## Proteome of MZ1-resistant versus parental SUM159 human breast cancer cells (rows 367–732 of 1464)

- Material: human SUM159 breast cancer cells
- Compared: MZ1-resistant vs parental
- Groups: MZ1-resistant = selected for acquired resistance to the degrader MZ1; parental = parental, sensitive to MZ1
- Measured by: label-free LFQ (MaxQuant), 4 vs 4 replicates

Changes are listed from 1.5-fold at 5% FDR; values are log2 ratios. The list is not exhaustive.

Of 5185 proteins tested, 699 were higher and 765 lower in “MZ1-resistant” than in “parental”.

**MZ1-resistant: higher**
SKA3 (Spindle and kinetochore-associated protein 3): +1.2, 4/4 agree; ANXA1 (Annexin A1): +1.2, 4/4 agree; ATXN2 (Ataxin-2): +1.2, 4/4 agree; ATP7A (Copper-transporting ATPase 1): +1.2, 4/4 agree; ITSN1 (Intersectin-1): +1.2, 4/4 agree; EEF1A2 (Elongation factor 1-alpha 2): +1.2, 4/4 agree; GCDH (Glutaryl-CoA dehydrogenase, mitochondrial): +1.2, 4/4 agree; SAMHD1 (Deoxynucleoside triphosphate triphosphohydrolase SAMHD1): +1.2, 4/4 agree; EPS8 (Epidermal growth factor receptor kinase substrate 8): +1.2, 4/4 agree; LNPK (Endoplasmic reticulum junction formation protein lunapark): +1.2, 4/4 agree; CARMIL1 (F-actin-uncapping protein LRRC16A): +1.2, 4/4 agree; YES1 (Tyrosine-protein kinase Yes): +1.2, 4/4 agree; PDZD11 (PDZ domain-containing protein 11): +1.2, 4/4 agree; ALAD (Delta-aminolevulinic acid dehydratase): +1.2, 4/4 agree; BCKDHB (2-oxoisovalerate dehydrogenase subunit beta, mitochondrial): +1.2, 4/4 agree; HINT2 (Adenosine 5'-monophosphoramidase HINT2): +1.2, 4/4 agree; YWHAQ (14-3-3 protein theta): +1.2, 4/4 agree; SQSTM1 (Sequestosome-1): +1.2, 4/4 agree; SHPK (Sedoheptulokinase): +1.2, 4/4 agree; UBE2G2 (Ubiquitin-conjugating enzyme E2 G2): +1.2, 4/4 agree; CD276 (CD276 antigen): +1.2, 4/4 agree; LMBRD2 (G-protein coupled receptor-associated protein LMBRD2): +1.2, 4/4 agree; TGFB1 (Transforming growth factor beta-1 proprotein): +1.2, 4/4 agree; EMD (Emerin): +1.2, 4/4 agree; ASAH1 (Acid ceramidase): +1.2, 4/4 agree; FECH (Ferrochelatase, mitochondrial): +1.2, 4/4 agree.
NUB1 (NEDD8 ultimate buster 1): +1.2, 4/4 agree; TST (Thiosulfate sulfurtransferase): +1.2, 4/4 agree; CEMIP2 (Cell surface hyaluronidase CEMIP2): +1.2, 4/4 agree; PLBD2 (Putative phospholipase B-like 2): +1.2, 4/4 agree; NSDHL (Sterol-4-alpha-carboxylate 3-dehydrogenase, decarboxylating): +1.2, 4/4 agree; BCKDHA (2-oxoisovalerate dehydrogenase subunit alpha, mitochondrial): +1.2, 4/4 agree; GOLGA1 (Golgin subfamily A member 1): +1.2, 4/4 agree; ANKFY1 (Rabankyrin-5): +1.2, 4/4 agree; VPS16 (Vacuolar protein sorting-associated protein 16 homolog): +1.2, 4/4 agree; NUDT11/NUDT10 (Diphosphoinositol polyphosphate phosphohydrolase 3-beta): +1.2, 4/4 agree; GIT2 (ARF GTPase-activating protein GIT2): +1.2, 4/4 agree; CFL2 (Cofilin-2): +1.2, 4/4 agree; DHX34 (Probable ATP-dependent RNA helicase DHX34): +1.2, 4/4 agree; ENO2 (Gamma-enolase): +1.2, 4/4 agree; SLC30A5 (Proton-coupled zinc antiporter SLC30A5): +1.1, 4/4 agree; GIT1 (ARF GTPase-activating protein GIT1): +1.1, 4/4 agree; MTCH1 (Mitochondrial carrier homolog 1): +1.1, 4/4 agree; SCAMP2 (Secretory carrier-associated membrane protein 2): +1.1, 4/4 agree; LLGL1 (Lethal(2) giant larvae protein homolog 1): +1.1, 4/4 agree; DYNLL2 (Dynein light chain 2, cytoplasmic): +1.1, 4/4 agree; DNM1 (Dynamin-1): +1.1, 4/4 agree; ANLN (Anillin): +1.1, 4/4 agree; KIF23 (Kinesin-like protein KIF23): +1.1, 4/4 agree; ACP1 (Low molecular weight phosphotyrosine protein phosphatase): +1.1, 4/4 agree; PTPMT1 (Phosphatidylglycerophosphatase and protein-tyrosine phosphatase 1): +1.1, 4/4 agree; CSTB (Cystatin-B): +1.1, 4/4 agree.
PHPT1 (14 kDa phosphohistidine phosphatase): +1.1, 4/4 agree; WDR7 (WD repeat-containing protein 7): +1.1, 4/4 agree; RETREG3 (Reticulophagy regulator 3): +1.1, 4/4 agree; NHERF2 (Na(+)/H(+) exchange regulatory cofactor NHE-RF2): +1.1, 4/4 agree; AKR7A2 (Aflatoxin B1 aldehyde reductase member 2): +1.1, 4/4 agree; WFS1 (Wolframin): +1.1, 4/4 agree; TOR1B (Torsin-1B): +1.1, 4/4 agree; UAP1 (UDP-N-acetylhexosamine pyrophosphorylase): +1.1, 4/4 agree; TIMM17A (Mitochondrial import inner membrane translocase subunit Tim17-A): +1.1, 4/4 agree; APMAP (Adipocyte plasma membrane-associated protein): +1.1, 4/4 agree; RMDN3 (Regulator of microtubule dynamics protein 3): +1.1, 4/4 agree; SLC35F2 (Solute carrier family 35 member F2): +1.1, 4/4 agree; DNAJC5 (DnaJ homolog subfamily C member 5): +1.1, 4/4 agree; RAP1B/RAP1BL (Ras-related protein Rap-1b): +1.1, 4/4 agree; TP53BP2 (Apoptosis-stimulating of p53 protein 2): +1.1, 4/4 agree; TRAPPC12 (Trafficking protein particle complex subunit 12): +1.1, 4/4 agree; SRXN1 (Sulfiredoxin-1): +1.1, 4/4 agree; EHD3 (EH domain-containing protein 3): +1.1, 4/4 agree; PCCA (Propionyl-CoA carboxylase alpha chain, mitochondrial): +1.1, 4/4 agree; UCHL3 (Ubiquitin carboxyl-terminal hydrolase isozyme L3): +1.1, 4/4 agree; POLR2I (DNA-directed RNA polymerase II subunit RPB9): +1.1, 4/4 agree; TAF15 (TATA-binding protein-associated factor 2N): +1.1, 4/4 agree; PLGRKT (Plasminogen receptor (KT)): +1.1, 4/4 agree; SPG21 (Maspardin): +1.1, 4/4 agree; ANXA2/ANXA2P2 (Annexin A2): +1.1, 4/4 agree; TBC1D13 (TBC1 domain family member 13): +1.1, 4/4 agree.
AHNAK (Neuroblast differentiation-associated protein AHNAK): +1.1, 4/4 agree; CEP78 (Centrosomal protein of 78 kDa): +1.1, 4/4 agree; TXNL1 (Thioredoxin-like protein 1): +1.1, 4/4 agree; AK3 (GTP:AMP phosphotransferase AK3, mitochondrial): +1.1, 4/4 agree; NAGK (N-acetyl-D-glucosamine kinase): +1.1, 4/4 agree; REEP5 (Receptor expression-enhancing protein 5): +1.1, 4/4 agree; TPRN (Taperin): +1.1, 4/4 agree; SAMD9 (Sterile alpha motif domain-containing protein 9): +1.1, 4/4 agree; SAAL1 (Protein SAAL1): +1.1, 4/4 agree; URM1 (Ubiquitin-related modifier 1): +1.1, 4/4 agree; MALT1 (Mucosa-associated lymphoid tissue lymphoma translocation protein 1): +1.1, 4/4 agree; RAB11FIP5 (Rab11 family-interacting protein 5): +1.1, 4/4 agree; PCOLCE (Procollagen C-endopeptidase enhancer 1): +1.0, 3/3 agree; IDH3B (Isocitrate dehydrogenase [NAD] subunit beta, mitochondrial): +1.0, 4/4 agree; SCAMP4 (Secretory carrier-associated membrane protein 4): +1.0, 4/4 agree; SRR (Serine racemase): +1.0, 4/4 agree; FAHD1 (Oxaloacetate tautomerase FAHD1, mitochondrial): +1.0, 4/4 agree; IKBKG (NF-kappa-B essential modulator): +1.0, 4/4 agree; ITGA6 (Integrin alpha-6): +1.0, 4/4 agree; PCBD1 (Pterin-4-alpha-carbinolamine dehydratase): +1.0, 4/4 agree; RAB35 (Ras-related protein Rab-35): +1.0, 4/4 agree; FAM210A (Protein FAM210A): +1.0, 4/4 agree; IDH3A (Isocitrate dehydrogenase [NAD] subunit alpha, mitochondrial): +1.0, 4/4 agree; ACOX1 (Peroxisomal acyl-coenzyme A oxidase 1): +1.0, 4/4 agree; VAT1 (Synaptic vesicle membrane protein VAT-1 homolog): +1.0, 4/4 agree; SHMT1 (Serine hydroxymethyltransferase, cytosolic): +1.0, 4/4 agree.
CLCN7 (H(+)/Cl(-) exchange transporter 7): +1.0, 4/4 agree; CRK (Adapter molecule crk): +1.0, 4/4 agree; EHD1 (EH domain-containing protein 1): +1.0, 4/4 agree; RAPH1 (Ras-associated and pleckstrin homology domains-containing protein 1): +1.0, 4/4 agree; KIF4A (Chromosome-associated kinesin KIF4A): +1.0, 4/4 agree; MMP14 (Matrix metalloproteinase-14): +1.0, 4/4 agree; OSTF1 (Osteoclast-stimulating factor 1): +1.0, 4/4 agree; INPP4B (Inositol polyphosphate 4-phosphatase type II): +1.0, 4/4 agree; RNASEH2A (Ribonuclease H2 subunit A): +1.0, 4/4 agree; CCNB1 (G2/mitotic-specific cyclin-B1): +1.0, 4/4 agree; BUB1B (Mitotic checkpoint serine/threonine-protein kinase BUB1 beta): +1.0, 4/4 agree; PLXNA3 (Plexin-A3): +1.0, 4/4 agree; SRI (Sorcin): +1.0, 4/4 agree; RETSAT (All-trans-retinol 13,14-reductase): +1.0, 4/4 agree; DCXR (L-xylulose reductase): +1.0, 4/4 agree; NADSYN1 (Glutamine-dependent NAD(+) synthetase): +1.0, 4/4 agree; SNX8 (Sorting nexin-8): +1.0, 4/4 agree; GLS (Glutaminase kidney isoform, mitochondrial): +1.0, 4/4 agree; ECHDC1 (Ethylmalonyl-CoA decarboxylase): +1.0, 4/4 agree; GRIPAP1 (GRIP1-associated protein 1): +1.0, 4/4 agree; WWP2 (NEDD4-like E3 ubiquitin-protein ligase WWP2): +1.0, 4/4 agree; MYO18A (Unconventional myosin-XVIIIa): +1.0, 4/4 agree; IPO13 (Importin-13): +1.0, 3/3 agree; JUP (Junction plakoglobin): +1.0, 4/4 agree; RAB8B (Ras-related protein Rab-8B): +1.0, 4/4 agree; TUBB2A (Tubulin beta-2A chain): +1.0, 4/4 agree.
CHMP5 (Charged multivesicular body protein 5): +1.0, 4/4 agree; DNAJB2 (DnaJ homolog subfamily B member 2): +1.0, 4/4 agree; CDH2 (Cadherin-2): +1.0, 4/4 agree; UNC119B (Protein unc-119 homolog B): +1.0, 4/4 agree; HPCAL1 (Hippocalcin-like protein 1): +1.0, 4/4 agree; TIMP3 (Metalloproteinase inhibitor 3): +1.0, 4/4 agree; RACGAP1 (Rac GTPase-activating protein 1): +1.0, 4/4 agree; ALDH6A1 (Methylmalonate-semialdehyde/malonate-semialdehyde dehydrogenase [acylating], mitochondrial): +1.0, 4/4 agree; DIP2B (Disco-interacting protein 2 homolog B): +1.0, 4/4 agree; SARM1 (NAD(+) hydrolase SARM1): +1.0, 4/4 agree; GCSH (Glycine cleavage system H protein, mitochondrial): +1.0, 4/4 agree; THOC3 (THO complex subunit 3): +1.0, 4/4 agree; ALG11 (GDP-Man:Man(3)GlcNAc(2)-PP-Dol alpha-1,2-mannosyltransferase): +1.0, 4/4 agree; LTA4H (Leukotriene A-4 hydrolase): +1.0, 4/4 agree; RELCH (RAB11-binding protein RELCH): +0.9, 4/4 agree; WIPI2 (WD repeat domain phosphoinositide-interacting protein 2): +0.9, 4/4 agree; CAMK2G/CAMK2B (Calcium/calmodulin-dependent protein kinase type II subunit gamma): +0.9, 4/4 agree; ARSA (Arylsulfatase A): +0.9, 4/4 agree; ACADSB (Short/branched chain specific acyl-CoA dehydrogenase, mitochondrial): +0.9, 4/4 agree; CYB5R1 (NADH-cytochrome b5 reductase 1): +0.9, 4/4 agree; ECT2 (Protein ECT2): +0.9, 4/4 agree; RALB (Ras-related protein Ral-B): +0.9, 4/4 agree; PI4K2A (Phosphatidylinositol 4-kinase type 2-alpha): +0.9, 4/4 agree; IST1 (IST1 homolog): +0.9, 4/4 agree; MBNL2 (Muscleblind-like protein 2): +0.9, 4/4 agree; TGM2 (Protein-glutamine gamma-glutamyltransferase 2): +0.9, 4/4 agree.
BAIAP2 (BAR/IMD domain-containing adapter protein 2): +0.9, 4/4 agree; VTI1B (Vesicle transport through interaction with t-SNAREs homolog 1B): +0.9, 4/4 agree; STK38L (Serine/threonine-protein kinase 38-like): +0.9, 4/4 agree; DSG2 (Desmoglein-2): +0.9, 4/4 agree; PLEKHF1 (Pleckstrin homology domain-containing family F member 1): +0.9, 4/4 agree; AAGAB (Alpha- and gamma-adaptin-binding protein p34): +0.9, 4/4 agree; PLK1 (Serine/threonine-protein kinase PLK1): +0.9, 4/4 agree; PRC1 (Protein regulator of cytokinesis 1): +0.9, 4/4 agree; AP3S1 (AP-3 complex subunit sigma-1): +0.9, 4/4 agree; ROCK2 (Rho-associated protein kinase 2): +0.9, 4/4 agree; VPS13C (Intermembrane lipid transfer protein VPS13C): +0.9, 4/4 agree; PIN1 (Peptidyl-prolyl cis-trans isomerase NIMA-interacting 1): +0.9, 4/4 agree; CNDP2 (Cytosolic non-specific dipeptidase): +0.9, 4/4 agree; PAFAH1B1 (Platelet-activating factor acetylhydrolase IB subunit beta): +0.9, 4/4 agree; SMAP1 (Stromal membrane-associated protein 1): +0.9, 4/4 agree; ARHGEF18 (Rho guanine nucleotide exchange factor 18): +0.9, 4/4 agree; SLC35E1 (Solute carrier family 35 member E1): +0.9, 4/4 agree; UBAC2 (Ubiquitin-associated domain-containing protein 2): +0.9, 4/4 agree; RABEP1 (Rab GTPase-binding effector protein 1): +0.9, 4/4 agree; SERPINE2 (Glia-derived nexin): +0.9, 4/4 agree; PSMD9 (26S proteasome non-ATPase regulatory subunit 9): +0.9, 4/4 agree; RABGAP1 (Rab GTPase-activating protein 1): +0.9, 4/4 agree; CD59 (CD59 glycoprotein): +0.9, 4/4 agree; BNIP1 (Vesicle transport protein SEC20): +0.9, 4/4 agree; ATG16L1 (Autophagy-related protein 16-1): +0.9, 4/4 agree; MBD1 (Methyl-CpG-binding domain protein 1): +0.9, 4/4 agree.
PARVA (Alpha-parvin): +0.9, 4/4 agree.

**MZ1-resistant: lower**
CWC22 (Pre-mRNA-splicing factor CWC22 homolog): -1.4, 4/4 agree; COX15 (Heme A synthase COX15): -1.4, 4/4 agree; SUN2 (SUN domain-containing protein 2): -1.4, 4/4 agree; PNO1 (RNA-binding protein PNO1): -1.4, 4/4 agree; RPE (Ribulose-phosphate 3-epimerase): -1.4, 4/4 agree; ESD (S-formylglutathione hydrolase): -1.4, 4/4 agree; OAS3 (2'-5'-oligoadenylate synthase 3): -1.4, 4/4 agree; SCOC (Short coiled-coil protein): -1.4, 4/4 agree; TPBG (Trophoblast glycoprotein): -1.4, 4/4 agree; XDH (Xanthine dehydrogenase/oxidase): -1.4, 4/4 agree; MPV17 (Mitochondrial inner membrane protein Mpv17): -1.4, 4/4 agree; NDUFA10 (NADH dehydrogenase [ubiquinone] 1 alpha subcomplex subunit 10, mitochondrial): -1.4, 4/4 agree; SOD2 (Superoxide dismutase [Mn], mitochondrial): -1.4, 4/4 agree; ANP32E (Acidic leucine-rich nuclear phosphoprotein 32 family member E): -1.4, 4/4 agree; DAB2 (Disabled homolog 2): -1.4, 4/4 agree.
MRPL19 (Large ribosomal subunit protein bL19m): -1.4, 4/4 agree; PCID2 (PCI domain-containing protein 2): -1.4, 4/4 agree; H1-0 (Histone H1.0): -1.4, 4/4 agree; FGF2 (Fibroblast growth factor 2): -1.4, 4/4 agree; UBA5 (Ubiquitin-like modifier-activating enzyme 5): -1.4, 4/4 agree; DPY30 (Protein dpy-30 homolog): -1.4, 4/4 agree; BRD2 (Bromodomain-containing protein 2): -1.4, 4/4 agree; BCS1L (Mitochondrial chaperone BCS1): -1.4, 4/4 agree; RCN3 (Reticulocalbin-3): -1.4, 4/4 agree; SETX (Probable helicase senataxin): -1.4, 4/4 agree; ABCC2 (ATP-binding cassette sub-family C member 2): -1.4, 3/3 agree; COL6A1 (Collagen alpha-1(VI) chain): -1.4, 4/4 agree; DCTN5 (Dynactin subunit 5): -1.3, 4/4 agree; H2AZ2/H2AZ1 (Histone H2A.V): -1.3, 4/4 agree; KCTD14 (BTB/POZ domain-containing protein KCTD14): -1.3, 4/4 agree.
SLC39A10 (Zinc transporter ZIP10): -1.3, 4/4 agree; ICAM1 (Intercellular adhesion molecule 1): -1.3, 4/4 agree; HLTF (Helicase-like transcription factor): -1.3, 3/3 agree; CRYZ (Quinone oxidoreductase): -1.3, 4/4 agree; PDS5B (Sister chromatid cohesion protein PDS5 homolog B): -1.3, 4/4 agree; VWA8 (von Willebrand factor A domain-containing protein 8): -1.3, 4/4 agree; NSMCE3 (Non-structural maintenance of chromosomes element 3 homolog): -1.3, 4/4 agree; ATG7 (Ubiquitin-like modifier-activating enzyme ATG7): -1.3, 4/4 agree; BDH2 (Dehydrogenase/reductase SDR family member 6): -1.3, 4/4 agree; FBLIM1 (Filamin-binding LIM protein 1): -1.3, 4/4 agree; ALG5 (Dolichyl-phosphate beta-glucosyltransferase): -1.3, 4/4 agree; CEP97 (Centrosomal protein of 97 kDa): -1.3, 4/4 agree; UGDH (UDP-glucose 6-dehydrogenase): -1.3, 4/4 agree; S100A4 (Protein S100-A4): -1.3, 4/4 agree; COG6 (Conserved oligomeric Golgi complex subunit 6): -1.3, 4/4 agree.
SNRPB/SNRPN (Small nuclear ribonucleoprotein-associated proteins B and B'): -1.3, 4/4 agree; MAGOHB (Protein mago nashi homolog 2): -1.3, 4/4 agree; THBD (Thrombomodulin): -1.3, 4/4 agree; PSMB10 (Proteasome subunit beta type-10): -1.3, 4/4 agree; NCK1 (SH2/SH3 adapter protein NCK1): -1.3, 4/4 agree; DHPS (Deoxyhypusine synthase): -1.3, 4/4 agree; COG3 (Conserved oligomeric Golgi complex subunit 3): -1.3, 4/4 agree; P3H4 (Endoplasmic reticulum protein SC65): -1.3, 4/4 agree; CHAMP1 (Chromosome alignment-maintaining phosphoprotein 1): -1.3, 4/4 agree; GPX8 (Probable glutathione peroxidase 8): -1.3, 4/4 agree; EHMT2 (Histone-lysine N-methyltransferase EHMT2): -1.3, 4/4 agree; SELENOH (Selenoprotein H): -1.3, 4/4 agree; SF3B4 (Splicing factor 3B subunit 4): -1.3, 4/4 agree; DCK (Deoxycytidine kinase): -1.3, 4/4 agree; APOBEC3F (DNA dC->dU-editing enzyme APOBEC-3F): -1.2, 4/4 agree.
H1-3 (Histone H1.3): -1.2, 4/4 agree; GTF2E1 (General transcription factor IIE subunit 1): -1.2, 4/4 agree; QPCTL (Glutaminyl-peptide cyclotransferase-like protein): -1.2, 4/4 agree; THEM6 (Protein THEM6): -1.2, 4/4 agree; HK2 (Hexokinase-2): -1.2, 4/4 agree; P3H2 (Prolyl 3-hydroxylase 2): -1.2, 4/4 agree; PANK4 (4'-phosphopantetheine phosphatase): -1.2, 2/2 agree; PDK3 ([Pyruvate dehydrogenase (acetyl-transferring)] kinase isozyme 3, mitochondrial): -1.2, 4/4 agree; ANXA8 (Annexin A8): -1.2, 3/3 agree; HMCES (Abasic site processing protein HMCES): -1.2, 4/4 agree; ETV6 (Transcription factor ETV6): -1.2, 2/2 agree; ARL2BP (ADP-ribosylation factor-like protein 2-binding protein): -1.2, 4/4 agree; CEBPB (CCAAT/enhancer-binding protein beta): -1.2, 4/4 agree; SRSF5 (Serine/arginine-rich splicing factor 5): -1.2, 4/4 agree; MSI2 (RNA-binding protein Musashi homolog 2): -1.2, 4/4 agree.
KRT7 (Keratin, type II cytoskeletal 7): -1.2, 4/4 agree; BCAT1 (Branched-chain-amino-acid aminotransferase, cytosolic): -1.2, 4/4 agree; ASNS (Asparagine synthetase [glutamine-hydrolyzing]): -1.2, 4/4 agree; IGFBP7 (Insulin-like growth factor-binding protein 7): -1.2, 4/4 agree; L3HYPDH (Trans-3-hydroxy-L-proline dehydratase): -1.2, 4/4 agree; NTPCR (Cancer-related nucleoside-triphosphatase): -1.2, 4/4 agree; PROCR (Endothelial protein C receptor): -1.2, 4/4 agree; FUCA2 (Plasma alpha-L-fucosidase): -1.2, 4/4 agree; MB (Myoglobin): -1.2, 4/4 agree; COX17 (Cytochrome c oxidase copper chaperone): -1.2, 4/4 agree; SH3BP1/BARGIN (SH3 domain-binding protein 1): -1.2, 3/3 agree; COL14A1 (Collagen alpha-1(XIV) chain): -1.2, 3/3 agree; ITGA2 (Integrin alpha-2): -1.2, 4/4 agree; RALGAPB (Ral GTPase-activating protein subunit beta): -1.2, 4/4 agree; POGLUT3 (Protein O-glucosyltransferase 3): -1.2, 4/4 agree.
FADS3 (Fatty acid desaturase 3): -1.2, 4/4 agree; IVNS1ABP (Influenza virus NS1A-binding protein): -1.2, 2/2 agree; CYP20A1 (Cytochrome P450 20A1): -1.1, 4/4 agree; USP24 (Ubiquitin carboxyl-terminal hydrolase 24): -1.1, 4/4 agree; ANKZF1 (tRNA endonuclease ANKZF1): -1.1, 4/4 agree; PON2 (Serum paraoxonase/arylesterase 2): -1.1, 4/4 agree; GAA (Lysosomal alpha-glucosidase): -1.1, 4/4 agree; SEC24D (Protein transport protein Sec24D): -1.1, 4/4 agree; AKR1B1 (Aldo-keto reductase family 1 member B1): -1.1, 4/4 agree; LOXL2 (Lysyl oxidase homolog 2): -1.1, 4/4 agree; CELF1 (CUGBP Elav-like family member 1): -1.1, 4/4 agree; TFB2M (Dimethyladenosine transferase 2, mitochondrial): -1.1, 2/2 agree; NFKB2 (Nuclear factor NF-kappa-B p100 subunit): -1.1, 4/4 agree; PRPSAP2 (Phosphoribosyl pyrophosphate synthase-associated protein 2): -1.1, 4/4 agree; OSMR (Oncostatin-M-specific receptor subunit beta): -1.1, 4/4 agree.
GMPPB (Mannose-1-phosphate guanylyltransferase catalytic subunit beta): -1.1, 4/4 agree; GORAB (RAB6-interacting golgin): -1.1, 3/3 agree; OXNAD1 (Oxidoreductase NAD-binding domain-containing protein 1): -1.1, 4/4 agree; PDCD4 (Programmed cell death protein 4): -1.1, 4/4 agree; PAICS (Bifunctional phosphoribosylaminoimidazole carboxylase/phosphoribosylaminoimidazole succinocarboxamide synthetase): -1.1, 4/4 agree; LPXN (Leupaxin): -1.1, 4/4 agree; PTGS2 (Prostaglandin G/H synthase 2): -1.1, 4/4 agree; S100A16 (Protein S100-A16): -1.1, 4/4 agree; USP4 (Ubiquitin carboxyl-terminal hydrolase 4): -1.1, 4/4 agree; HSPH1 (Heat shock protein 105 kDa): -1.1, 4/4 agree; GTF2E2 (Transcription initiation factor IIE subunit beta): -1.1, 4/4 agree; POP1 (Ribonucleases P/MRP protein subunit POP1): -1.1, 4/4 agree; KSR1 (Kinase suppressor of Ras 1): -1.1, 4/4 agree; IDI1 (Isopentenyl-diphosphate Delta-isomerase 1): -1.1, 4/4 agree; CLCC1 (Chloride channel CLIC-like protein 1): -1.1, 4/4 agree.
PAXBP1 (PAX3- and PAX7-binding protein 1): -1.1, 4/4 agree; IRX2 (Iroquois-class homeodomain protein IRX-2): -1.1, 4/4 agree; TANK (TRAF family member-associated NF-kappa-B activator): -1.1, 4/4 agree; PDLIM5 (PDZ and LIM domain protein 5): -1.1, 4/4 agree; TNIP1 (TNFAIP3-interacting protein 1): -1.1, 4/4 agree; NMD3 (60S ribosomal export protein NMD3): -1.1, 4/4 agree; EOGT (EGF domain-specific O-linked N-acetylglucosamine transferase): -1.1, 3/3 agree; PRORP (Mitochondrial ribonuclease P catalytic subunit): -1.1, 4/4 agree; ELF1 (ETS-related transcription factor Elf-1): -1.1, 2/2 agree; UROD (Uroporphyrinogen decarboxylase): -1.1, 4/4 agree; TFDP1 (Transcription factor Dp-1): -1.1, 4/4 agree; ZC3H7B (Zinc finger CCCH domain-containing protein 7B): -1.1, 4/4 agree; FTH1 (Ferritin heavy chain): -1.1, 4/4 agree; BDH1 (D-beta-hydroxybutyrate dehydrogenase, mitochondrial): -1.1, 4/4 agree; MIEF1 (Mitochondrial ribosome and complex I assembly factor AltMIEF1): -1.0, 4/4 agree.
NOB1 (RNA-binding protein NOB1): -1.0, 4/4 agree; TRAPPC6B (Trafficking protein particle complex subunit 6B): -1.0, 4/4 agree; ASAP3 (Arf-GAP with SH3 domain, ANK repeat and PH domain-containing protein 3): -1.0, 2/2 agree; NDUFA5 (NADH dehydrogenase [ubiquinone] 1 alpha subcomplex subunit 5): -1.0, 4/4 agree; ARHGDIB (Rho GDP-dissociation inhibitor 2): -1.0, 4/4 agree; ANO10 (Anoctamin-10): -1.0, 4/4 agree; EDEM3 (ER degradation-enhancing alpha-mannosidase-like protein 3): -1.0, 3/3 agree; GMPPA (Mannose-1-phosphate guanylyltransferase regulatory subunit alpha): -1.0, 4/4 agree; RIPK4 (Receptor-interacting serine/threonine-protein kinase 4): -1.0, 4/4 agree; USP13 (Ubiquitin carboxyl-terminal hydrolase 13): -1.0, 4/4 agree; LDLR (Low-density lipoprotein receptor): -1.0, 4/4 agree; CHTF18 (Chromosome transmission fidelity protein 18 homolog): -1.0, 2/2 agree; EXOSC8 (Exosome complex component RRP43): -1.0, 4/4 agree; QSOX2 (Sulfhydryl oxidase 2): -1.0, 4/4 agree; GSTM1/GSTM5/GSTM4 (Glutathione S-transferase Mu 1): -1.0, 4/4 agree.
APOBEC3B (DNA dC->dU-editing enzyme APOBEC-3B): -1.0, 4/4 agree; MRPL17 (Large ribosomal subunit protein bL17m): -1.0, 4/4 agree; ELP3 (Elongator complex protein 3): -1.0, 4/4 agree; RCC1L (RCC1-like G exchanging factor-like protein): -1.0, 4/4 agree; GOLPH3 (Golgi phosphoprotein 3): -1.0, 4/4 agree; CYP51A1 (Lanosterol 14-alpha demethylase): -1.0, 4/4 agree; GAS6 (Growth arrest-specific protein 6): -1.0, 3/3 agree; DNAJC15 (DnaJ homolog subfamily C member 15): -1.0, 4/4 agree; HPF1 (Histone PARylation factor 1): -1.0, 4/4 agree; MED14 (Mediator of RNA polymerase II transcription subunit 14): -1.0, 4/4 agree; DCUN1D1 (DCN1-like protein 1): -1.0, 4/4 agree; STMN1 (Stathmin): -1.0, 4/4 agree; MPDU1 (Mannose-P-dolichol utilization defect 1 protein): -1.0, 4/4 agree; HNRNPAB (Heterogeneous nuclear ribonucleoprotein A/B): -1.0, 4/4 agree; THBS1 (Thrombospondin-1): -1.0, 4/4 agree.
TXNIP (Thioredoxin-interacting protein): -1.0, 4/4 agree; ANTXR2 (Anthrax toxin receptor 2): -1.0, 3/3 agree; HSD17B11 (Estradiol 17-beta-dehydrogenase 11): -1.0, 4/4 agree; TDP1 (Tyrosyl-DNA phosphodiesterase 1): -1.0, 4/4 agree; NFIC (Nuclear factor 1 C-type): -1.0, 4/4 agree; DHX38 (Pre-mRNA-splicing factor ATP-dependent RNA helicase PRP16): -1.0, 4/4 agree; DYNLT1 (Dynein light chain Tctex-type 1): -1.0, 4/4 agree; DNAJC25 (DnaJ homolog subfamily C member 25): -1.0, 3/3 agree; PPIC (Peptidyl-prolyl cis-trans isomerase C): -1.0, 4/4 agree; CGAS (Cyclic GMP-AMP synthase): -1.0, 4/4 agree; MORF4L2 (Mortality factor 4-like protein 2): -1.0, 4/4 agree; SRSF6 (Serine/arginine-rich splicing factor 6): -1.0, 4/4 agree; DHX30 (ATP-dependent RNA helicase DHX30): -1.0, 4/4 agree; YIF1A (Protein YIF1A): -1.0, 4/4 agree; ACTR6 (Actin-related protein 6): -1.0, 3/3 agree.
PRPS2 (Ribose-phosphate pyrophosphokinase 2): -1.0, 4/4 agree; PCK2 (Phosphoenolpyruvate carboxykinase [GTP], mitochondrial): -1.0, 4/4 agree; PLAU (Urokinase-type plasminogen activator): -1.0, 4/4 agree.